Mus musculus Small membrane A-kinase anchor protein (Q9CPS8)

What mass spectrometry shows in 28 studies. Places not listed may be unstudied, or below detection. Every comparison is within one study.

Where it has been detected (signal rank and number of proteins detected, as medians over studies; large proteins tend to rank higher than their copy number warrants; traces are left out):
- pancreas	#2500 of 7400 (2 studies, 1800 to 3300)
- pancreatic islets	#2600 of 5900 (3 studies, 2000 to 3100)
- nucleus accumbens	#2500 of 5400 (1 study)
- hypothalamus	#2900 of 7100 (2 studies, 2900 to 3000)
- cerebral cortex	#2900 of 6800 (2 studies, 1700 to 4200)
- astrocytes	#3200 of 6200 (1 study)
- brain	#3400 of 6700 (7 studies, 1400 to 5100)
- hippocampus	#3400 of 6100 (2 studies, 2100 to 4600)
- round spermatids	#3300 of 5200 (1 study)
- intestine	#5000 of 8000 (1 study)
- forebrain	#5000 of 7600 (1 study)
- thalamus	#5400 of 8800 (1 study)
- striatum	#5900 of 8800 (1 study)

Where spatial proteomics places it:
- plasma membrane	E14TG2a cells

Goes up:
- postnatal day 15 vs day 10 [oocytes isolated from mouse ovaries]: quantified only in P15 (n=6)

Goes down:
- lysolecithin lesion at 7 dpi vs no injection [corpus callosum of mice]: quantified only in 0 dpi control (n=4)
- cerulein-induced acute pancreatitis vs sham [pancreas of mice]: 1.9x (n=6)
- cold (5 °C) vs thermoneutral (30 °C), 3 weeks [subcutaneous white adipose tissue of male C57BL/6J mice]: 1.5x (n=5)
- NHWD870 (4 mg/kg, 3 weeks) vs untreated [testis of six-week-old male C57 mice]: 2x (n=3)

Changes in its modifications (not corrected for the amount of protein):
- S24 phosphorylation (Q9CPS8): 72 h of epiblast-like cell induction vs untreated [mouse embryonic stem cells (E14TG2a) differentiated towards epiblast-like cells]: 5.2x lower (n=4)
- S34 phosphorylation (Q9CPS8): 72 h of epiblast-like cell induction vs untreated [mouse embryonic stem cells (E14TG2a) differentiated towards epiblast-like cells]: 4x lower (n=4)
- T38+S40 phosphorylation (Q9CPS8): TrkC D240A;D242A knock-in vs wild type [cortex of 4-6 week-old mice]: 1.8x lower (n=4)